# Bacteroides thetaiotaomicron BT_4715 (Non-specific DNA-binding protein Dps)

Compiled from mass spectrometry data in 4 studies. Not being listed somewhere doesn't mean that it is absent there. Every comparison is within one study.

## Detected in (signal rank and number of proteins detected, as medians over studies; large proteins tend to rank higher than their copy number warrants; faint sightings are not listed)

• cultured cells (Bacteroides thetaiotaomicron with Agathobacter rectalis) — no. 1200 of 2000 (1 study)
• cultured cells — no. 1200 of 1900 (4 studies, 460 to 1400)

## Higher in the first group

• whole cells of Bacteroides thetaiotaomicron VPI-5482 | ppGpp0 in rokA deletion vs rokA deletion alone | 1.8x (n=5)
• whole cells of Bacteroides thetaiotaomicron VPI-5482 | rokA deletion in ppGpp0 background vs ppGpp0 alone | 2x (n=6)